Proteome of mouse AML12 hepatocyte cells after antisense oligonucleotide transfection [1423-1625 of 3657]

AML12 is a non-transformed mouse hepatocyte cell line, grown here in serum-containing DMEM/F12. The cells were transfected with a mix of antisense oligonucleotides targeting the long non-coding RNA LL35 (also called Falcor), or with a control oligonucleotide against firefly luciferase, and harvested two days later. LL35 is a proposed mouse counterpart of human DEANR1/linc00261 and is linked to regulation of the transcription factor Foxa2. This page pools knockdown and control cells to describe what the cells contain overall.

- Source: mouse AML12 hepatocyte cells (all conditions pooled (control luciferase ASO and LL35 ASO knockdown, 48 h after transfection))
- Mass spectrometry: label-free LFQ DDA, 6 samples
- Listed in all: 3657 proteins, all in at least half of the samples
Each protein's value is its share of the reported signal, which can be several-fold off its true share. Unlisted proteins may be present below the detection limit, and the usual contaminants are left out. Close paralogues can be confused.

| Gene name | Protein id | Name | Abundance (ppm) | Seen in |
| --- | --- | --- | --- | --- |
| Sap18 | O55128 | Histone deacetylase complex subunit SAP18 | 110 | 6/6 |
| Upk1b | Q9Z2C6 | Uroplakin-1b | 110 | 6/6 |
| Cltb | Q6IRU5 | Clathrin light chain B | 110 | 6/6 |
| Ipo9 | Q91YE6 | Importin-9 | 110 | 6/6 |
| Stk3 | Q9JI10 | Serine/threonine-protein kinase 3 | 110 | 6/6 |
| Psme1 | P97371 | Proteasome activator complex subunit 1 | 110 | 6/6 |
| Mix23 | Q8R3Q6 | Protein MIX23 | 110 | 6/6 |
| Pabpn1 | Q8CCS6 | Polyadenylate-binding protein 2 | 110 | 5/6 |
| Smpd3 | Q9JJY3 | Sphingomyelin phosphodiesterase 3 | 110 | 6/6 |
| Glrx5 | Q80Y14 | Glutaredoxin-related protein 5, mitochondrial | 110 | 6/6 |
| Idh3g | P70404 | Isocitrate dehydrogenase [NAD] subunit gamma 1, mitochondrial | 110 | 6/6 |
| Serpinb5 | P70124 | Serpin B5 | 110 | 6/6 |
| Ctsz | Q9WUU7 | Cathepsin Z | 110 | 6/6 |
| Vps28 | Q9D1C8 | Vacuolar protein sorting-associated protein 28 homolog | 110 | 6/6 |
| Nrdc | Q8BHG1 | Nardilysin | 110 | 6/6 |
| Nif3l1 | Q9EQ80 | NIF3-like protein 1 | 110 | 6/6 |
| Gtf2f2 | Q8R0A0 | General transcription factor IIF subunit 2 | 110 | 6/6 |
| Psmb4 | P99026 | Proteasome subunit beta type-4 | 110 | 6/6 |
| Mpst | Q99J99 | 3-mercaptopyruvate sulfurtransferase | 110 | 6/6 |
| Rfc3 | Q8R323 | Replication factor C subunit 3 | 110 | 6/6 |
| Sgpl1 | Q8R0X7 | Sphingosine-1-phosphate lyase 1 | 110 | 6/6 |
| Epm2aip1 | Q8VEH5 | EPM2A-interacting protein 1 | 110 | 6/6 |
| Q91V76 | Q91V76 | Ester hydrolase C11orf54 homolog | 110 | 6/6 |
| Smchd1 | Q6P5D8 | Structural maintenance of chromosomes flexible hinge domain-containing protein 1 | 110 | 6/6 |
| Akap8 | Q9DBR0 | A-kinase anchor protein 8 | 110 | 6/6 |
| Eml4 | Q3UMY5 | Echinoderm microtubule-associated protein-like 4 | 110 | 6/6 |
| Mrps7 | Q80X85 | Small ribosomal subunit protein uS7m | 110 | 6/6 |
| Cdc42bpb | Q7TT50 | Serine/threonine-protein kinase MRCK beta | 110 | 6/6 |
| Rrm2 | P11157 | Ribonucleoside-diphosphate reductase subunit M2 | 110 | 6/6 |
| Drg1 | P32233 | Developmentally-regulated GTP-binding protein 1 | 110 | 6/6 |
| Dync1li2 | Q6PDL0 | Cytoplasmic dynein 1 light intermediate chain 2 | 110 | 6/6 |
| Ccdc93 | Q7TQK5 | Coiled-coil domain-containing protein 93 | 110 | 6/6 |
| Scyl2 | Q8CFE4 | SCY1-like protein 2 | 110 | 6/6 |
| Xrcc6 | P23475 | X-ray repair cross-complementing protein 6 | 110 | 6/6 |
| Apip | Q9WVQ5 | Methylthioribulose-1-phosphate dehydratase | 110 | 6/6 |
| Blvrb | Q923D2 | Flavin reductase (NADPH) | 110 | 6/6 |
| Nnt | Q61941 | NAD(P) transhydrogenase, mitochondrial | 110 | 6/6 |
| Dazap1 | Q9JII5 | DAZ-associated protein 1 | 110 | 6/6 |
| Taco1 | Q8K0Z7 | Translational activator of cytochrome c oxidase 1 | 110 | 6/6 |
| Trir | Q9D735 | Telomerase RNA component interacting RNase | 110 | 6/6 |
| Rab21 | P35282 | Ras-related protein Rab-21 | 110 | 6/6 |
| Hspbp1 | Q99P31 | Hsp70-binding protein 1 | 110 | 6/6 |
| Prune1 | Q8BIW1 | Exopolyphosphatase PRUNE1 | 110 | 6/6 |
| Alcam | Q61490 | CD166 antigen | 110 | 5/6 |
| Ddt | O35215 | D-dopachrome decarboxylase | 110 | 6/6 |
| Helz2 | E9QAM5 | 3'-5' exoribonuclease HELZ2 | 110 | 5/6 |
| Sucla2 | Q9Z2I9 | Succinate--CoA ligase [ADP-forming] subunit beta, mitochondrial | 110 | 6/6 |
| Psmd14 | O35593 | 26S proteasome non-ATPase regulatory subunit 14 | 110 | 6/6 |
| Hypk | Q9CR41 | Huntingtin-interacting protein K | 110 | 6/6 |
| Cd151 | O35566 | CD151 antigen | 110 | 6/6 |
| Phax | Q9JJT9 | Phosphorylated adapter RNA export protein | 110 | 6/6 |
| Iars2 | Q8BIJ6 | Isoleucine--tRNA ligase, mitochondrial | 110 | 6/6 |
| Phf5a | P83870 | PHD finger-like domain-containing protein 5A | 110 | 6/6 |
| Ppp5c | Q60676 | Serine/threonine-protein phosphatase 5 | 110 | 6/6 |
| Gldc | Q91W43 | Glycine dehydrogenase (decarboxylating), mitochondrial | 110 | 6/6 |
| Abracl | Q4KML4 | Costars family protein ABRACL | 110 | 6/6 |
| Lnpep | Q8C129 | Leucyl-cystinyl aminopeptidase | 110 | 6/6 |
| H6pd | Q8CFX1 | GDH/6PGL endoplasmic bifunctional protein | 110 | 6/6 |
| Smc2 | Q8CG48 | Structural maintenance of chromosomes protein 2 | 110 | 6/6 |
| Plgrkt | Q9D3P8 | Plasminogen receptor (KT) | 110 | 6/6 |
| Ndufb10 | Q9DCS9 | NADH dehydrogenase [ubiquinone] 1 beta subcomplex subunit 10 | 110 | 6/6 |
| Thumpd1 | Q99J36 | THUMP domain-containing protein 1 | 110 | 6/6 |
| Qki | Q9QYS9 | KH domain-containing RNA-binding protein QKI | 110 | 6/6 |
| Mapre2 | Q8R001 | Microtubule-associated protein RP/EB family member 2 | 110 | 6/6 |
| Ncln | Q8VCM8 | BOS complex subunit NCLN | 110 | 6/6 |
| Septin6 | Q9R1T4 | Septin-6 | 110 | 6/6 |
| Get3 | O54984 | ATPase GET3 | 100 | 6/6 |
| Lamb3 | Q61087 | Laminin subunit beta-3 | 100 | 4/6 |
| Mob1a | Q921Y0 | MOB kinase activator 1A | 100 | 6/6 |
| Lgals3bp | Q07797 | Galectin-3-binding protein | 100 | 6/6 |
| Stx7 | O70439 | Syntaxin-7 | 100 | 6/6 |
| Hk1 | P17710 | Hexokinase-1 | 100 | 6/6 |
| Cbfb | Q08024 | Core-binding factor subunit beta | 100 | 6/6 |
| Rpe | Q8VEE0 | Ribulose-phosphate 3-epimerase | 100 | 6/6 |
| Cnn2 | Q08093 | Calponin-2 | 100 | 6/6 |
| Mrps34 | Q9JIK9 | Small ribosomal subunit protein mS34 | 100 | 6/6 |
| Ecpas | Q6PDI5 | Proteasome adapter and scaffold protein ECM29 | 100 | 6/6 |
| Chp1 | P61022 | Calcineurin B homologous protein 1 | 100 | 6/6 |
| Ptp4a1 | Q63739 | Protein tyrosine phosphatase type IVA 1 | 100 | 6/6 |
| Sec23a | Q01405 | Protein transport protein Sec23A | 100 | 6/6 |
| Tial1 | P70318 | Nucleolysin TIAR | 100 | 6/6 |
| Cherp | Q8CGZ0 | Calcium homeostasis endoplasmic reticulum protein | 100 | 6/6 |
| Sec61a1 | P61620 | Protein transport protein Sec61 subunit alpha isoform 1 | 100 | 6/6 |
| Psma2 | P49722 | Proteasome subunit alpha type-2 | 100 | 6/6 |
| Ccnd1 | P25322 | G1/S-specific cyclin-D1 | 100 | 6/6 |
| Tsfm | Q9CZR8 | Elongation factor Ts, mitochondrial | 100 | 6/6 |
| Gltp | Q9JL62 | Glycolipid transfer protein | 100 | 6/6 |
| Mthfd2 | P18155 | Bifunctional methylenetetrahydrofolate dehydrogenase/cyclohydrolase, mitochondrial | 100 | 6/6 |
| Ppp4r2 | Q0VGB7 | Serine/threonine-protein phosphatase 4 regulatory subunit 2 | 100 | 6/6 |
| Pnkp | Q9JLV6 | Bifunctional polynucleotide phosphatase/kinase | 100 | 6/6 |
| Mprip | P97434 | Myosin phosphatase Rho-interacting protein | 100 | 6/6 |
| Nomo1 | Q6GQT9 | BOS complex subunit NOMO1 | 100 | 6/6 |
| Smu1 | Q3UKJ7 | WD40 repeat-containing protein SMU1 | 100 | 6/6 |
| Nme1 | P15532 | Nucleoside diphosphate kinase A | 100 | 6/6 |
| Ptgr1 | Q91YR9 | Prostaglandin reductase 1 | 100 | 6/6 |
| Nherf2 | Q9JHL1 | Na(+)/H(+) exchange regulatory cofactor NHE-RF2 | 100 | 6/6 |
| Nup50 | Q9JIH2 | Nuclear pore complex protein Nup50 | 100 | 6/6 |
| Thoc5 | Q8BKT7 | THO complex subunit 5 homolog | 100 | 6/6 |
| Sbds | P70122 | Ribosome maturation protein SBDS | 100 | 6/6 |
| Chmp5 | Q9D7S9 | Charged multivesicular body protein 5 | 100 | 6/6 |
| Ndufa5 | Q9CPP6 | NADH dehydrogenase [ubiquinone] 1 alpha subcomplex subunit 5 | 100 | 5/6 |
| Gorasp2 | Q99JX3 | Golgi reassembly-stacking protein 2 | 100 | 6/6 |
| Dpm1 | O70152 | Dolichol-phosphate mannosyltransferase subunit 1 | 100 | 6/6 |
| Gpt | Q8QZR5 | Alanine aminotransferase 1 | 100 | 6/6 |
| Nae1 | Q8VBW6 | NEDD8-activating enzyme E1 regulatory subunit | 100 | 6/6 |
| Snrpg | P62309 | Small nuclear ribonucleoprotein G | 100 | 6/6 |
| Dctn6 | Q9WUB4 | Dynactin subunit 6 | 100 | 6/6 |
| Pcca | Q91ZA3 | Propionyl-CoA carboxylase alpha chain, mitochondrial | 100 | 6/6 |
| Tmed4 | Q8R1V4 | Transmembrane emp24 domain-containing protein 4 | 100 | 6/6 |
| Rala | P63321 | Ras-related protein Ral-A | 100 | 6/6 |
| Cpt1a | P97742 | Carnitine O-palmitoyltransferase 1, liver isoform | 100 | 6/6 |
| Mrps31 | Q61733 | Small ribosomal subunit protein mS31 | 100 | 6/6 |
| Cfdp1 | O88271 | Craniofacial development protein 1 | 100 | 6/6 |
| Nploc4 | P60670 | Nuclear protein localization protein 4 homolog | 100 | 6/6 |
| Renbp | P82343 | N-acylglucosamine 2-epimerase | 100 | 5/6 |
| Efemp1 | Q8BPB5 | EGF-containing fibulin-like extracellular matrix protein 1 | 100 | 6/6 |
| Faf2 | Q3TDN2 | FAS-associated factor 2 | 100 | 6/6 |
| Rock1 | P70335 | Rho-associated protein kinase 1 | 100 | 6/6 |
| Smndc1 | Q8BGT7 | Survival of motor neuron-related-splicing factor 30 | 100 | 6/6 |
| Stt3a | P46978 | Dolichyl-diphosphooligosaccharide--protein glycosyltransferase subunit STT3A | 100 | 6/6 |
| Stat3 | P42227 | Signal transducer and activator of transcription 3 | 100 | 6/6 |
| Timm9 | Q9WV98 | Mitochondrial import inner membrane translocase subunit Tim9 | 100 | 6/6 |
| Nop10 | Q9CQS2 | H/ACA ribonucleoprotein complex subunit 3 | 100 | 6/6 |
| Rnf40 | Q3U319 | E3 ubiquitin-protein ligase BRE1B | 100 | 6/6 |
| Bop1 | P97452 | Ribosome biogenesis protein BOP1 | 100 | 6/6 |
| Gpx1 | P11352 | Glutathione peroxidase 1 | 100 | 6/6 |
| Fam136a | Q9CR98 | Protein FAM136A | 100 | 6/6 |
| Rela | Q04207 | Transcription factor p65 | 100 | 6/6 |
| Akr1c12 | Q9JLI0 | Aldo-keto reductase a | 99 | 6/6 |
| Surf4 | Q64310 | Surfeit locus protein 4 | 99 | 6/6 |
| Osbp | Q3B7Z2 | Oxysterol-binding protein 1 | 99 | 6/6 |
| Prpsap1 | Q9D0M1 | Phosphoribosyl pyrophosphate synthase-associated protein 1 | 99 | 6/6 |
| Smyd5 | Q3TYX3 | Protein-lysine N-trimethyltransferase SMYD5 | 99 | 6/6 |
| Hdac6 | Q9Z2V5 | Protein deacetylase HDAC6 | 99 | 6/6 |
| Trip12 | G5E870 | E3 ubiquitin-protein ligase TRIP12 | 99 | 6/6 |
| Sart3 | Q9JLI8 | Spliceosome associated factor 3, U4/U6 recycling protein | 99 | 6/6 |
| Gnpnat1 | Q9JK38 | Glucosamine 6-phosphate N-acetyltransferase | 99 | 6/6 |
| Snrpf | P62307 | Small nuclear ribonucleoprotein F | 99 | 6/6 |
| Aarsd1 | Q3THG9 | Alanyl-tRNA editing protein Aarsd1 | 99 | 6/6 |
| Pin1 | Q9QUR7 | Peptidyl-prolyl cis-trans isomerase NIMA-interacting 1 | 99 | 6/6 |
| Rpa3 | Q9CQ71 | Replication protein A 14 kDa subunit | 99 | 6/6 |
| Emc1 | Q8C7X2 | ER membrane protein complex subunit 1 | 99 | 6/6 |
| RTRAF | Q9CQE8 | RNA transcription, translation and transport factor protein | 99 | 6/6 |
| Slc25a17 | O70579 | Peroxisomal membrane protein PMP34 | 99 | 6/6 |
| Rpl36a | P83882 | Large ribosomal subunit protein eL42 | 99 | 6/6 |
| Myo1b | P46735 | Unconventional myosin-Ib | 99 | 6/6 |
| Fbxo30 | Q8BJL1 | F-box only protein 30 | 98 | 6/6 |
| Aga | Q64191 | N(4)-(beta-N-acetylglucosaminyl)-L-asparaginase | 98 | 6/6 |
| Ctbp1 | O88712 | C-terminal-binding protein 1 | 98 | 6/6 |
| Glg1 | Q61543 | Golgi apparatus protein 1 | 98 | 6/6 |
| Bccip | Q9CWI3 | BRCA2 and CDKN1A-interacting protein | 98 | 6/6 |
| Cdc42ep1 | Q91W92 | Cdc42 effector protein 1 | 98 | 6/6 |
| Entpd2 | O55026 | Ectonucleoside triphosphate diphosphohydrolase 2 | 98 | 6/6 |
| Cdc5l | Q6A068 | Cell division cycle 5-like protein | 98 | 6/6 |
| Rae1 | Q8C570 | mRNA export factor | 98 | 6/6 |
| Uqcrb | Q9D855 | Cytochrome b-c1 complex subunit 7 | 98 | 6/6 |
| Ece1 | Q4PZA2 | Endothelin-converting enzyme 1 | 98 | 6/6 |
| Gclc | P97494 | Glutamate--cysteine ligase catalytic subunit | 98 | 6/6 |
| Fam114a2 | Q8VE88 | Protein FAM114A2 | 98 | 6/6 |
| Pnp | P23492 | Purine nucleoside phosphorylase | 98 | 6/6 |
| Blvra | Q9CY64 | Biliverdin reductase A | 97 | 6/6 |
| Irf2bp2 | E9Q1P8 | Interferon regulatory factor 2-binding protein 2 | 97 | 6/6 |
| Baz1b | Q9Z277 | Tyrosine-protein kinase BAZ1B | 97 | 6/6 |
| Pus1 | Q9WU56 | Pseudouridylate synthase 1 homolog | 97 | 6/6 |
| Nedd4l | Q8CFI0 | E3 ubiquitin-protein ligase NEDD4-like | 97 | 6/6 |
| Cep170 | Q6A065 | Centrosomal protein of 170 kDa | 97 | 6/6 |
| Gfpt1 | P47856 | Glutamine--fructose-6-phosphate aminotransferase [isomerizing] 1 | 97 | 6/6 |
| Vta1 | Q9CR26 | Vacuolar protein sorting-associated protein VTA1 homolog | 97 | 6/6 |
| Slc2a1 | P17809 | Solute carrier family 2, facilitated glucose transporter member 1 | 97 | 6/6 |
| Rab10 | P61027 | Ras-related protein Rab-10 | 97 | 6/6 |
| Mrto4 | Q9D0I8 | mRNA turnover protein 4 homolog | 96 | 6/6 |
| Add1 | Q9QYC0 | Alpha-adducin | 96 | 6/6 |
| Scyl1 | Q9EQC5 | N-terminal kinase-like protein | 96 | 6/6 |
| Sec22b | O08547 | Vesicle-trafficking protein SEC22b | 96 | 6/6 |
| Tomm70 | Q9CZW5 | Mitochondrial import receptor subunit TOM70 | 96 | 6/6 |
| Sar1a | P36536 | Small COPII coat GTPase SAR1A | 96 | 6/6 |
| Eif2b5 | Q8CHW4 | Translation initiation factor eIF2B subunit epsilon | 96 | 6/6 |
| Acad9 | Q8JZN5 | Complex I assembly factor ACAD9, mitochondrial | 96 | 6/6 |
| Aco1 | P28271 | Cytoplasmic aconitate hydratase | 96 | 6/6 |
| Scamp3 | O35609 | Secretory carrier-associated membrane protein 3 | 96 | 6/6 |
| Sec23b | Q9D662 | Protein transport protein Sec23B | 96 | 6/6 |
| Tubgcp2 | Q921G8 | Gamma-tubulin complex component 2 | 96 | 6/6 |
| U2af1/U2af1l4 | Q9D883 | Splicing factor U2AF 35 kDa subunit | 95 | 6/6 |
| Dnajb6/Dnajb7 | O54946 | DnaJ homolog subfamily B member 6 | 95 | 6/6 |
| Smarce1 | O54941 | SWI/SNF-related matrix-associated actin-dependent regulator of chromatin subfamily E member 1 | 95 | 6/6 |
| Psme3ip1 | Q91WE2 | PSME3-interacting protein | 95 | 6/6 |
| Pym1 | Q8CHP5 | Partner of Y14 and mago | 95 | 6/6 |
| Dnph1 | Q80VJ3 | 5-hydroxymethyl-dUMP N-hydrolase | 95 | 6/6 |
| Ddx10 | Q80Y44 | Probable ATP-dependent RNA helicase DDX10 | 95 | 6/6 |
| Agk | Q9ESW4 | Acylglycerol kinase, mitochondrial | 95 | 6/6 |
| Mrpl32 | Q9DCI9 | Large ribosomal subunit protein bL32m | 95 | 6/6 |
| Csnk1a1 | Q8BK63 | Casein kinase I isoform alpha | 95 | 6/6 |
| Cnpy2 | Q9QXT0 | Protein canopy homolog 2 | 95 | 6/6 |
| Taf15 | Q3TLE4 | TATA-binding protein-associated factor 2N | 94 | 6/6 |
| Ptges2 | Q8BWM0 | Prostaglandin E synthase 2 | 94 | 6/6 |
| Map1b | P14873 | Microtubule-associated protein 1B | 94 | 6/6 |
| Spart | Q8R1X6 | Spartin | 94 | 6/6 |
| Dctn4 | Q8CBY8 | Dynactin subunit 4 | 94 | 6/6 |
| Ubl4a | P21126 | Ubiquitin-like protein 4A | 94 | 6/6 |
| Rap1a | P62835 | Ras-related protein Rap-1A | 94 | 5/6 |
| Pfkm | P47857 | ATP-dependent 6-phosphofructokinase, muscle type | 94 | 6/6 |
| Igf2bp2 | Q5SF07 | Insulin-like growth factor 2 mRNA-binding protein 2 | 94 | 6/6 |
| Pgm2 | Q7TSV4 | Phosphopentomutase | 94 | 6/6 |